Danio rerio map1aa (Microtubule-associated protein 1Aa)

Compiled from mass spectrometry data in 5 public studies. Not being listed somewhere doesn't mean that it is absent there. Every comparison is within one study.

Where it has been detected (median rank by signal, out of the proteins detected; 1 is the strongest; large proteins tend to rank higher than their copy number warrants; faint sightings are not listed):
tectum and habenula [no. 330 of 720 (1 study)]
larva [no. 1000 of 6000 (1 study)]
telencephalon [no. 360 of 700 (1 study)]
embryo [no. 1800 of 7700 (1 study)]
larval trunk [no. 3300 of 5700 (1 study)]

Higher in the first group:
bbs1 knockout vs wild type, in whole eyes of adult zebrafish: 2.5-fold (n=4)